# nasp-1 Protein NASP homolog 1 in Caenorhabditis elegans [Q17886]

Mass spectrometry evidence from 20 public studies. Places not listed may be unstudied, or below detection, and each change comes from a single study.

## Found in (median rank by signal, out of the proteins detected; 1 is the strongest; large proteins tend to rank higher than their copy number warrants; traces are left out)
• whole worm | rank 370 of 1400 (1 study)
• embryo | rank 520 of 1900 (1 study)
• whole organism | rank 1500 of 4500 (5 studies, 870 to 2200)
• whole body | rank 2200 of 5200 (4 studies, 2100 to 3200)
• whole animal | rank 2100 of 4300 (3 studies, 1300 to 2200)
• L4 larva | rank 2700 of 6000 (1 study)
• young adult | rank 2800 of 5200 (2 studies, 2700 to 3000)

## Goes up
• single whole adult Caenorhabditis elegans worms; adult day 10 vs adult day 5: 2.4× (n=10)
• whole L1 larvae of Caenorhabditis elegans (wild type N2); UV-B (60 mJ/cm2, 6 h) vs mock treatment: 1.5× (n=5)
• whole Caenorhabditis elegans worms; ufd-3 mutant vs wild type: 1.5× (n=3)
• whole adult C. elegans worms; day 5 vs day 1 of adulthood, wild type: 2.5× (n=4)
• whole adult C. elegans worms; day 15 vs day 1 of adulthood, wild type: 2.3× (n=4)
• whole adult Caenorhabditis elegans worms fed E. coli HT115; ncl-1 RNAi vs control RNAi at adult day 2: 1.6× (n=5)
• whole adult Caenorhabditis elegans worms fed E. coli HT115; adult day 12 vs adult day 2, both control RNAi: 2.7× (n=5)

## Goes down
• whole adult Caenorhabditis elegans worms fed E. coli HT115; tif-1A RNAi vs control RNAi at adult day 12: 1.6× (n=5)

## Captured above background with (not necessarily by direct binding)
• streptavidin pull-downs of biotinylated proteins from whole Caenorhabditis elegans animals; DAF-16::TurboID pull-down in daf-2(e1370) vs control line pull-down: 33× (n=3)
• antiserum co-immunoprecipitations from lysate of mixed-stage Caenorhabditis elegans worms; Sip1 pull-down vs pre-immune serum control, at 37 °C: quantified only in Sip1 37 °C (n=3)
• antiserum co-immunoprecipitations from lysate of mixed-stage Caenorhabditis elegans worms; Hsp16.2 pull-down vs pre-immune serum control, at 37 °C: quantified only in Hsp16.2 37 °C (n=3)